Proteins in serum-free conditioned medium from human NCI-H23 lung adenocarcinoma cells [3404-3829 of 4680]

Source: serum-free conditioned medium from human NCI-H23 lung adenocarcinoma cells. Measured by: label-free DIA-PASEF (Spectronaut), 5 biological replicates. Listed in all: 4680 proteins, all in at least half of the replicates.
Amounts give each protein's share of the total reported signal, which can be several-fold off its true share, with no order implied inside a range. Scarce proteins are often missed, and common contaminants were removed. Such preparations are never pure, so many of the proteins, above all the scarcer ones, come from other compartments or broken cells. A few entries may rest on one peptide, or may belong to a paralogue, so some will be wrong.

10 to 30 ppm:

| gene name | name |
| --- | --- |
| AASS | Alpha-aminoadipic semialdehyde synthase, mitochondrial |
| ABCC1 | Multidrug resistance-associated protein 1 |
| ABI3BP | Target of Nesh-SH3 |
| ABR | Active breakpoint cluster region-related protein |
| ACP6 | Lysophosphatidic acid phosphatase type 6 |
| ACSS2 | Acetyl-coenzyme A synthetase, cytoplasmic |
| ACVR1 | Activin receptor type-1 |
| ADD3 | Gamma-adducin |
| ADNP | Activity-dependent neuroprotector homeobox protein |
| AFG3L2 | Mitochondrial inner membrane m-AAA protease component AFG3L2 |
| AKAP9 | A-kinase anchor protein 9 |
| ALDH3A2 | Aldehyde dehydrogenase family 3 member A2 |
| ALDH4A1 | Delta-1-pyrroline-5-carboxylate dehydrogenase, mitochondrial |
| AMIGO2 | Amphoterin-induced protein 2 |
| ANXA3 | Annexin A3 |
| AP1S2 | AP-1 complex subunit sigma-2 |
| AP1S3 | AP-1 complex subunit sigma-3 |
| AP2S1 | AP-2 complex subunit sigma |
| AP3S1 | AP-3 complex subunit sigma-1 |
| ARB2A | Cotranscriptional regulator ARB2A |
| ARFGAP3 | ADP-ribosylation factor GTPase-activating protein 3 |
| ARHGAP35 | Rho GTPase-activating protein 35 |
| ARHGAP4 | Rho GTPase-activating protein 4 |
| ARHGEF11 | Rho guanine nucleotide exchange factor 11 |
| ARHGEF18 | Rho guanine nucleotide exchange factor 18 |
| ARMC6 | Armadillo repeat-containing protein 6 |
| ARRDC1 | Arrestin domain-containing protein 1 |
| ASAP1 | Arf-GAP with SH3 domain, ANK repeat and PH domain-containing protein 1 |
| ATF2 | Cyclic AMP-dependent transcription factor ATF-2 |
| ATL2 | Atlastin-2 |
| ATP5IF1 | ATPase inhibitor, mitochondrial |
| ATRX | Transcriptional regulator ATRX |
| AUP1 | Lipid droplet-regulating VLDL assembly factor AUP1 |
| B3GALNT1 | UDP-GalNAc:beta-1,3-N-acetylgalactosaminyltransferase 1 |
| B3GLCT | Beta-1,3-glucosyltransferase |
| BAG5 | BAG family molecular chaperone regulator 5 |
| BCAT1 | Branched-chain-amino-acid aminotransferase, cytosolic |
| BCL10 | B-cell lymphoma/leukemia 10 |
| BCL9L | B-cell CLL/lymphoma 9-like protein |
| BDH2 | Dehydrogenase/reductase SDR family member 6 |
| BIN1 | Myc box-dependent-interacting protein 1 |
| BLOC1S3 | Biogenesis of lysosome-related organelles complex 1 subunit 3 |
| BOD1L1 | Biorientation of chromosomes in cell division protein 1-like 1 |
| BORCS5 | BLOC-1-related complex subunit 5 |
| BORCS7 | BLOC-1-related complex subunit 7 |
| BSDC1 | BSD domain-containing protein 1 |
| BTAF1 | TATA-binding protein-associated factor 172 |
| BUB1 | Mitotic checkpoint serine/threonine-protein kinase BUB1 |
| BUD13 | BUD13 homolog |
| C1R | Complement C1r subcomponent |
| CAB39L | Calcium-binding protein 39-like |
| CAMSAP1 | Calmodulin-regulated spectrin-associated protein 1 |
| CAMSAP3 | Calmodulin-regulated spectrin-associated protein 3 |
| CARMIL1 | F-actin-uncapping protein LRRC16A |
| CASP8 | Caspase-8 |
| CCDC91 | Coiled-coil domain-containing protein 91 |
| CCL5 | C-C motif chemokine 5 |
| CCZ1B/CCZ1 | Vacuolar fusion protein CCZ1 homolog B |
| CD14 | Monocyte differentiation antigen CD14 |
| CD276 | CD276 antigen |
| CDC42SE2 | CDC42 small effector protein 2 |
| CDH13 | Cadherin-13 |
| CDK4 | Cyclin-dependent kinase 4 |
| CENPF | Centromere protein F |
| CENPH | Centromere protein H |
| CES1 | Liver carboxylesterase 1 |
| CETN3 | Centrin-3 |
| CGN | Cingulin |
| CGREF1 | Cell growth regulator with EF hand domain protein 1 |
| CHAD | Chondroadherin |
| CHML | Rab proteins geranylgeranyltransferase component A 2 |
| CHMP4C | Charged multivesicular body protein 4c |
| CHST10 | Carbohydrate sulfotransferase 10 |
| CLIP2 | CAP-Gly domain-containing linker protein 2 |
| CLYBL | Citramalyl-CoA lyase, mitochondrial |
| CMTR1 | Cap-specific mRNA (nucleoside-2'-O-)-methyltransferase 1 |
| CNPY4 | Protein canopy homolog 4 |
| COG4 | Conserved oligomeric Golgi complex subunit 4 |
| COG7 | Conserved oligomeric Golgi complex subunit 7 |
| COL9A1 | Collagen alpha-1(IX) chain |
| CPA4 | Carboxypeptidase A4 |
| CPVL | Probable serine carboxypeptidase CPVL |
| CREG1 | Protein CREG1 |
| CRH | Corticoliberin |
| CSF1 | Macrophage colony-stimulating factor 1 |
| CSTF2T | Cleavage stimulation factor subunit 2 tau variant |
| CTBP2 | C-terminal-binding protein 2 |
| CTDP1 | RNA polymerase II subunit A C-terminal domain phosphatase |
| CTSS | Cathepsin S |
| CUX1 | Homeobox protein cut-like 1 |
| CWC15 | Spliceosome-associated protein CWC15 homolog |
| CYB5B | Cytochrome b5 type B |
| CYC1 | Cytochrome c1, heme protein, mitochondrial |
| DCAF8 | DDB1- and CUL4-associated factor 8 |
| DERPC | Decreased expression in renal and prostate cancer protein |
| DHX40 | Probable ATP-dependent RNA helicase DHX40 |
| DIDO1 | Death-inducer obliterator 1 |
| DOCK5 | Dedicator of cytokinesis protein 5 |
| DOHH | Deoxyhypusine hydroxylase |
| DPY19L2P2 | Putative C-mannosyltransferase DPY19L2P2 |
| EEA1 | Early endosome antigen 1 |
| EFHD1 | EF-hand domain-containing protein D1 |
| EIF4E2 | Eukaryotic translation initiation factor 4E type 2 |
| EML1 | Echinoderm microtubule-associated protein-like 1 |
| EPB41L1 | Band 4.1-like protein 1 |
| EPHA4 | Ephrin type-A receptor 4 |
| EPHB2 | Ephrin type-B receptor 2 |
| EPHB3 | Ephrin type-B receptor 3 |
| EPS8L2 | Epidermal growth factor receptor kinase substrate 8-like protein 2 |
| ERAP2 | Endoplasmic reticulum aminopeptidase 2 |
| ERI1 | 3'-5' exoribonuclease 1 |
| ERRFI1 | ERBB receptor feedback inhibitor 1 |
| ESYT2 | Extended synaptotagmin-2 |
| ETNK1 | Ethanolamine kinase 1 |
| EXOC6B | Exocyst complex component 6B |
| FAF2 | FAS-associated factor 2 |
| FAM120A | Constitutive coactivator of PPAR-gamma-like protein 1 |
| FAM136A | Protein FAM136A |
| FAM177A1 | Protein FAM177A1 |
| FANK1 | Fibronectin type 3 and ankyrin repeat domains protein 1 |
| FAP | Prolyl endopeptidase FAP |
| FBN2 | Fibrillin-2 |
| FBP1 | Fructose-1,6-bisphosphatase 1 |
| FDX1 | Adrenodoxin, mitochondrial |
| FECH | Ferrochelatase, mitochondrial |
| FERMT1 | Fermitin family homolog 1 |
| FKBP14 | Peptidyl-prolyl cis-trans isomerase FKBP14 |
| FKBP5 | Peptidyl-prolyl cis-trans isomerase FKBP5 |
| FLNC | Filamin-C |
| FLRT3 | Leucine-rich repeat transmembrane protein FLRT3 |
| FMR1 | Fragile X messenger ribonucleoprotein 1 |
| FNBP1 | Formin-binding protein 1 |
| FOXJ3 | Forkhead box protein J3 |
| FRAS1 | Extracellular matrix organizing protein FRAS1 |
| GABPB1 | GA-binding protein subunit beta-1 |
| GAL | Galanin peptides |
| GALNT1 | Polypeptide N-acetylgalactosaminyltransferase 1 |
| GAN | Gigaxonin |
| GCC2 | GRIP and coiled-coil domain-containing protein 2 |
| GGPS1 | Geranylgeranyl pyrophosphate synthase |
| GINS3 | DNA replication complex GINS protein PSF3 |
| GLIPR2 | Golgi-associated plant pathogenesis-related protein 1 |
| GLUL | Glutamine synthetase |
| GNG10 | Guanine nucleotide-binding protein G(I)/G(S)/G(O) subunit gamma-10 |
| GOLPH3L | Golgi phosphoprotein 3-like |
| GON7 | EKC/KEOPS complex subunit GON7 |
| GPATCH4 | G patch domain-containing protein 4 |
| GPR37 | Prosaposin receptor GPR37 |
| GSKIP | GSK3B-interacting protein |
| GSPT2 | Eukaryotic peptide chain release factor GTP-binding subunit ERF3B |
| GTF3C2 | General transcription factor 3C polypeptide 2 |
| GTF3C3 | General transcription factor 3C polypeptide 3 |
| GTF3C5 | General transcription factor 3C polypeptide 5 |
| GTPBP1 | GTP-binding protein 1 |
| GUK1 | Guanylate kinase |
| HACD3 | Very-long-chain (3R)-3-hydroxyacyl-CoA dehydratase 3 |
| HIGD1A | HIG1 domain family member 1A, mitochondrial |
| HMG20A | High mobility group protein 20A |
| HNRNPLL | Heterogeneous nuclear ribonucleoprotein L-like |
| HOMER1 | Homer protein homolog 1 |
| HOOK3 | Protein Hook homolog 3 |
| HOXC10 | Homeobox protein Hox-C10 |
| HPCAL1 | Hippocalcin-like protein 1 |
| HPD | 4-hydroxyphenylpyruvate dioxygenase |
| HTRA4 | Serine protease HTRA4 |
| IDS | Iduronate 2-sulfatase |
| IDUA | Alpha-L-iduronidase |
| IGF1R | Insulin-like growth factor 1 receptor |
| IGSF3 | Immunoglobulin superfamily member 3 |
| INTS3 | Integrator complex subunit 3 |
| ISCA2 | Iron-sulfur cluster assembly 2 homolog, mitochondrial |
| ITCH | E3 ubiquitin-protein ligase Itchy homolog |
| JUND | Transcription factor JunD |
| KIAA1143 | Uncharacterized protein KIAA1143 |
| KNOP1 | Lysine-rich nucleolar protein 1 |
| KNTC1 | Kinetochore-associated protein 1 |
| LARP4 | La-related protein 4 |
| LFNG | Beta-1,3-N-acetylglucosaminyltransferase lunatic fringe |
| LLGL1 | Lethal(2) giant larvae protein homolog 1 |
| LPL | Lipoprotein lipase |
| LRSAM1 | E3 ubiquitin-protein ligase LRSAM1 |
| LSM14A | Protein LSM14 homolog A |
| MAK16 | Protein MAK16 homolog |
| MAP3K7 | Mitogen-activated protein kinase kinase kinase 7 |
| MAP4K5 | Mitogen-activated protein kinase kinase kinase kinase 5 |
| MAP7D3 | MAP7 domain-containing protein 3 |
| MAPT | Microtubule-associated protein tau |
| MBD3 | Methyl-CpG-binding domain protein 3 |
| MBLAC1 | Metallo-beta-lactamase domain-containing protein 1 |
| METRNL | Meteorin-like protein |
| METTL2B | tRNA N(3)-cytidine methyltransferase METTL2B |
| METTL3 | N(6)-adenosine-methyltransferase catalytic subunit METTL3 |
| MICAL3 | [F-actin]-monooxygenase MICAL3 |
| MICALL1 | MICAL-like protein 1 |
| MID1 | E3 ubiquitin-protein ligase Midline-1 |
| MKLN1 | Muskelin |
| MLST8 | Target of rapamycin complex subunit LST8 |
| MMP15 | Matrix metalloproteinase-15 |
| MMP7 | Matrilysin |
| MNAT1 | CDK-activating kinase assembly factor MAT1 |
| MOB3A | MOB kinase activator 3A |
| MRPL49 | Large ribosomal subunit protein mL49 |
| MRPL50 | Large ribosomal subunit protein mL50 |
| MRPS18B | Small ribosomal subunit protein mS40 |
| MTMR2 | Phosphatidylinositol-3,5-bisphosphate 3-phosphatase MTMR2 |
| MTMR3 | Phosphatidylinositol-3,5-bisphosphate 3-phosphatase MTMR3 |
| MTOR | Serine/threonine-protein kinase mTOR |
| MUC1 | Mucin-1 |
| MUC5AC | Mucin-5AC |
| MYO7B | Unconventional myosin-VIIb |
| NCEH1 | Neutral cholesterol ester hydrolase 1 |
| NDE1 | Nuclear distribution protein nudE homolog 1 |
| NF2 | Merlin |
| NFS1 | Cysteine desulfurase |
| NFXL1 | NF-X1-type zinc finger protein NFXL1 |
| NGFR | Tumor necrosis factor receptor superfamily member 16 |
| NHERF2 | Na(+)/H(+) exchange regulatory cofactor NHE-RF2 |
| NHSL1 | NHS-like protein 1 |
| NID2 | Nidogen-2 |
| NIFK | MKI67 FHA domain-interacting nucleolar phosphoprotein |
| NLRP2 | NACHT, LRR and PYD domains-containing protein 2 |
| NOL7 | U3 small nucleolar RNA-associated protein NOL7 |
| NOSIP | Nitric oxide synthase-interacting protein |
| NRBF2 | Nuclear receptor-binding factor 2 |
| NSA2 | Ribosome biogenesis protein NSA2 homolog |
| NTN1 | Netrin-1 |
| NUDT14 | Uridine diphosphate glucose pyrophosphatase NUDT14 |
| NUDT15 | Nucleotide triphosphate diphosphatase NUDT15 |
| NUDT2 | Bis(5'-nucleosyl)-tetraphosphatase [asymmetrical] |
| NUMB | Protein numb homolog |
| NUP58 | Nucleoporin p58/p45 |
| NUP62 | Nuclear pore glycoprotein p62 |
| NUP85 | Nuclear pore complex protein Nup85 |
| NUP88 | Nuclear pore complex protein Nup88 |
| NXF1 | Nuclear RNA export factor 1 |
| NXT2 | NTF2-related export protein 2 |
| OSBP2 | Oxysterol-binding protein 2 |
| OSBPL8 | Oxysterol-binding protein-related protein 8 |
| OTUD4 | OTU domain-containing protein 4 |
| PACSIN3 | Protein kinase C and casein kinase substrate in neurons protein 3 |
| PAF1 | RNA polymerase II-associated factor 1 homolog |
| PALM | Paralemmin-1 |
| PALS2 | Protein PALS2 |
| PANK4 | 4'-phosphopantetheine phosphatase |
| PAPPA | Pappalysin-1 |
| PARP4 | Protein mono-ADP-ribosyltransferase PARP4 |
| PCDH12 | Protocadherin-12 |
| PCDH9 | Protocadherin-9 |
| PCDHB8 | Protocadherin beta-8 |
| PCDHGA11 | Protocadherin gamma-A11 |
| PDE4D | 3',5'-cyclic-AMP phosphodiesterase 4D |
| PDGFB | Platelet-derived growth factor subunit B |
| PDIA5 | Protein disulfide-isomerase A5 |
| PDLIM4 | PDZ and LIM domain protein 4 |
| PDPR | Pyruvate dehydrogenase phosphatase regulatory subunit, mitochondrial |
| PDZD11 | PDZ domain-containing protein 11 |
| PEF1 | Peflin |
| PES1 | Pescadillo homolog |
| PGF | Placenta growth factor |
| PGLYRP2 | N-acetylmuramoyl-L-alanine amidase |
| PHB2 | Prohibitin-2 |
| PHIP | PH-interacting protein |
| PHLDB2 | Pleckstrin homology-like domain family B member 2 |
| PIK3IP1 | Phosphoinositide-3-kinase-interacting protein 1 |
| PIP4K2A | Phosphatidylinositol 5-phosphate 4-kinase type-2 alpha |
| PMF1 | Polyamine-modulated factor 1 |
| PML | Protein PML |
| PMVK | Phosphomevalonate kinase |
| POGZ | Pogo transposable element with ZNF domain |
| POLA1 | DNA polymerase alpha catalytic subunit |
| POLD4 | DNA polymerase delta subunit 4 |
| POLR1E | DNA-directed RNA polymerase I subunit RPA49 |
| POLR2M | DNA-directed RNA polymerase II subunit GRINL1A, isoforms 4/5 |
| PON2 | Serum paraoxonase/arylesterase 2 |
| POU2F1 | POU domain, class 2, transcription factor 1 |
| PPFIBP1 | Liprin-beta-1 |
| PPIG | Peptidyl-prolyl cis-trans isomerase G |
| PPP1R13L | RelA-associated inhibitor |
| PPP6R1 | Serine/threonine-protein phosphatase 6 regulatory subunit 1 |
| PPT2 | Lysosomal thioesterase PPT2 |
| PRKCA | Protein kinase C alpha type |
| PRKCD | Protein kinase C delta type |
| PRKCI | Protein kinase C iota type |
| PRKRA | Interferon-inducible double-stranded RNA-dependent protein kinase activator A |
| PRMT7 | Protein arginine N-methyltransferase 7 |
| PRPF39 | Pre-mRNA-processing factor 39 |
| PRPF6 | Pre-mRNA-processing factor 6 |
| PYGO2 | Pygopus homolog 2 |
| RAB11FIP5 | Rab11 family-interacting protein 5 |
| RAB14 | Ras-related protein Rab-14 |
| RAB2B | Ras-related protein Rab-2B |
| RAB4A | Ras-related protein Rab-4A |
| RABL6 | Rab-like protein 6 |
| RAD51AP1 | RAD51-associated protein 1 |
| RBM24/RBM38 | RNA-binding protein 24 |
| RBM39 | RNA-binding protein 39 |
| RBM4 | RNA-binding protein 4 |
| RBM5 | RNA-binding protein 5 |
| RBPJ | Recombining binding protein suppressor of hairless |
| RCCD1 | RCC1 domain-containing protein 1 |
| RDH11 | Retinol dehydrogenase 11 |
| RFC4 | Replication factor C subunit 4 |
| RHOG | Rho-related GTP-binding protein RhoG |
| RIOK1 | Serine/threonine-protein kinase RIO1 |
| RNASEH2C | Ribonuclease H2 subunit C |
| RNF181 | E3 ubiquitin-protein ligase RNF181 |
| ROR1 | Inactive tyrosine-protein kinase transmembrane receptor ROR1 |
| RPL37 | Large ribosomal subunit protein eL37 |
| RPN1 | Dolichyl-diphosphooligosaccharide--protein glycosyltransferase subunit 1 |
| RPN2 | Dolichyl-diphosphooligosaccharide--protein glycosyltransferase subunit 2 |
| RPP14 | Ribonuclease P protein subunit p14 |
| RPP40 | Ribonuclease P protein subunit p40 |
| RPS29 | Small ribosomal subunit protein uS14 |
| RPS4Y1 | Small ribosomal subunit protein eS4, Y isoform 1 |
| RTF1 | RNA polymerase-associated protein RTF1 homolog |
| RTKN | Rhotekin |
| RUFY1 | RUN and FYVE domain-containing protein 1 |
| S100A4 | Protein S100-A4 |
| SAP130 | Histone deacetylase complex subunit SAP130 |
| SAP18 | Histone deacetylase complex subunit SAP18 |
| SARS2 | Serine--tRNA ligase, mitochondrial |
| SCAF11 | Protein SCAF11 |
| SEMA7A | Semaphorin-7A |
| SEPTIN6 | Septin-6 |
| SEPTIN8 | Septin-8 |
| SERPINB1 | Leukocyte elastase inhibitor |
| SERPINB2 | Plasminogen activator inhibitor 2 |
| SETD3 | Actin-histidine N-methyltransferase |
| SH3GLB1 | Endophilin-B1 |
| SH3GLB2 | Endophilin-B2 |
| SHCBP1 | SHC SH2 domain-binding protein 1 |
| SHOC2 | Leucine-rich repeat protein SHOC-2 |
| SIPA1 | Signal-induced proliferation-associated protein 1 |
| SKIC2 | Superkiller complex protein 2 |
| SKIC3 | Superkiller complex protein 3 |
| SLBP | Histone RNA hairpin-binding protein |
| SLC25A6 | ADP/ATP translocase 3 |
| SLC38A2 | Sodium-coupled neutral amino acid symporter 2 |
| SLC44A1 | Choline transporter-like protein 1 |
| SLU7 | Pre-mRNA-splicing factor SLU7 |
| SMAD3 | Mothers against decapentaplegic homolog 3 |
| SMARCA1 | SWI/SNF-related matrix-associated actin-dependent regulator of chromatin subfamily A member 1 |
| SMARCD1 | SWI/SNF-related matrix-associated actin-dependent regulator of chromatin subfamily D member 1 |
| SMARCD3 | SWI/SNF-related matrix-associated actin-dependent regulator of chromatin subfamily D member 3 |
| SMN1 | Survival motor neuron protein |
| SMPD1 | Sphingomyelin phosphodiesterase |
| SNUPN | Snurportin-1 |
| SNX8 | Sorting nexin-8 |
| SOWAHC | Ankyrin repeat domain-containing protein SOWAHC |
| SPECC1 | Cytospin-B |
| SPEN | Msx2-interacting protein |
| SPG21 | Maspardin |
| SPNS1 | Protein spinster homolog 1 |
| SRGAP2 | SLIT-ROBO Rho GTPase-activating protein 2 |
| SRPRA | Signal recognition particle receptor subunit alpha |
| STAMBPL1 | AMSH-like protease |
| STEAP3 | Metalloreductase STEAP3 |
| STK24 | Serine/threonine-protein kinase 24 |
| SUDS3 | Sin3 histone deacetylase corepressor complex component SDS3 |
| SUMF1 | Formylglycine-generating enzyme |
| SUOX | Sulfite oxidase, mitochondrial |
| SVEP1 | Sushi, von Willebrand factor type A, EGF and pentraxin domain-containing protein 1 |
| SYNE2 | Nesprin-2 |
| SYNJ2BP | Synaptojanin-2-binding protein |
| SYNM | Synemin |
| SYNRG | Synergin gamma |
| TACC2 | Transforming acidic coiled-coil-containing protein 2 |
| TAF10 | Transcription initiation factor TFIID subunit 10 |
| TAF4 | Transcription initiation factor TFIID subunit 4 |
| TAF8 | Transcription initiation factor TFIID subunit 8 |
| TAOK3 | Serine/threonine-protein kinase TAO3 |
| TARBP2 | RISC-loading complex subunit TARBP2 |
| TBC1D13 | TBC1 domain family member 13 |
| TBC1D22A | TBC1 domain family member 22A |
| TBC1D24 | TBC1 domain family member 24 |
| TBC1D4 | TBC1 domain family member 4 |
| TBC1D5 | TBC1 domain family member 5 |
| TBK1 | Serine/threonine-protein kinase TBK1 |
| TERF2IP | Telomeric repeat-binding factor 2-interacting protein 1 |
| THOC6 | THO complex subunit 6 |
| TIMM44 | Mitochondrial import inner membrane translocase subunit TIM44 |
| TMEM165 | Putative divalent cation/proton antiporter TMEM165 |
| TMEM30A | Cell cycle control protein 50A |
| TMEM87A | Transmembrane protein 87A |
| TMSB15A/TMSB15B | Thymosin beta-15A |
| TNPO2 | Transportin-2 |
| TOE1 | Target of EGR1 protein 1 |
| TPD52L1 | Tumor protein D53 |
| TRAPPC8 | Trafficking protein particle complex subunit 8 |
| TRIP11 | Thyroid receptor-interacting protein 11 |
| TRIR | Telomerase RNA component interacting RNase |
| TRMT1 | tRNA (guanine(26)-N(2))-dimethyltransferase |
| TRUB1 | Pseudouridylate synthase TRUB1 |
| TSC22D4 | TSC22 domain family protein 4 |
| TSEN54 | tRNA-splicing endonuclease subunit Sen54 |
| TSKU | Tsukushi |
| TTC39C | Tetratricopeptide repeat protein 39C |
| TTC9C | Tetratricopeptide repeat protein 9C |
| TUBG1 | Tubulin gamma-1 chain |
| TUBGCP2 | Gamma-tubulin complex component 2 |
| TXNDC15 | Thioredoxin domain-containing protein 15 |
| UBE3A | Ubiquitin-protein ligase E3A |
| UBE4A | Ubiquitin conjugation factor E4 A |
| UEVLD | Ubiquitin-conjugating enzyme E2 variant 3 |
| UQCC1 | Ubiquinol-cytochrome c reductase complex assembly factor 1 |
| UQCRB | Cytochrome b-c1 complex subunit 7 |
| USP8 | Ubiquitin carboxyl-terminal hydrolase 8 |
| UTP25 | U3 small nucleolar RNA-associated protein 25 homolog |
| UTRN | Utrophin |
| VAMP8 | Vesicle-associated membrane protein 8 |
| VDAC1 | Non-selective voltage-gated ion channel VDAC1 |
| VPS16 | Vacuolar protein sorting-associated protein 16 homolog |
| VPS51 | Vacuolar protein sorting-associated protein 51 homolog |
| VRK1 | Serine/threonine-protein kinase VRK1 |
| WDFY1 | WD repeat and FYVE domain-containing protein 1 |
| WDR13 | WD repeat-containing protein 13 |
| WDR26 | WD repeat-containing protein 26 |
| WDR55 | WD repeat-containing protein 55 |
| XAB2 | Pre-mRNA-splicing factor SYF1 |
| XRCC1 | DNA repair protein XRCC1 |
| YIPF6 | Protein YIPF6 |
| YTHDF1 | YTH domain-containing family protein 1 |
| ZC3HAV1L | Zinc finger CCCH-type antiviral protein 1-like |
| ZMAT2 | Zinc finger matrin-type protein 2 |
| ZNF622 | Cytoplasmic 60S subunit biogenesis factor ZNF622 |
| ZNF814/ZNF552 | Zinc finger protein 814 |